Title: ent-1 (Equilibrative Nucleoside Transporter) in Caenorhabditis elegans [G5EDJ3]

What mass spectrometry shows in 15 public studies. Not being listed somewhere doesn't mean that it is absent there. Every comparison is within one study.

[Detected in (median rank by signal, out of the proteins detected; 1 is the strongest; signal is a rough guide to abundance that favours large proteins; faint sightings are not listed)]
* gonad | no. 1100 of 2500 (1 study)
* intestine | no. 1300 of 2100 (1 study)
* whole animal | no. 2100 of 5500 (2 studies, 2000 to 2200)
* larva | no. 1800 of 3300 (1 study)
* whole body | no. 2300 of 5100 (3 studies, 2100 to 2400)
* whole organism | no. 2300 of 4500 (4 studies, 1900 to 3100)
* young adult | no. 3300 of 5400 (1 study)

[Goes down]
* UV-B (60 mJ/cm2, 6 h) vs mock treatment, in whole L1 larvae of Caenorhabditis elegans lin-52(n771) mutants: 1.6× (n=5)

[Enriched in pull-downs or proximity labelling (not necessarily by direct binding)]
* SUTU-7::TurboID pull-down vs rab-3 promoter TurboID control pull-down, in streptavidin pull-downs from whole-worm lysates of Caenorhabditis elegans: quantified only in SUTU-7 TurboID (n=3)
* SUTU-7::TurboID pull-down vs SEC-61.B TurboID control, in streptavidin pull-downs of biotinylated proteins from whole L4/young adult Caenorhabditis elegans MP3 strain: 2× (n=3)
* SUTU-7::TurboID pull-down in maco-1 mutant vs SEC-61.B TurboID control, in streptavidin pull-downs of biotinylated proteins from whole L4/young adult Caenorhabditis elegans MP3 strain: 2.5× (n=3)